Title: Glycine max LOC100813859 Nodulin-related protein 1

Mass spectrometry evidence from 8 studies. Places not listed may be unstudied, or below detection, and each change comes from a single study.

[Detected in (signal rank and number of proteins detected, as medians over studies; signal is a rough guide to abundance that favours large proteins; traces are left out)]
• seed | #140 of 3500 (1 study)
• soy milk | #60 of 160 (1 study)
• alternative protein food | #330 of 4300 (1 study)
• radicle | #610 of 3100 (1 study)
• root | #960 of 5500 (1 study)
• leaf | #1100 of 1900 (3 studies, 280 to 1900)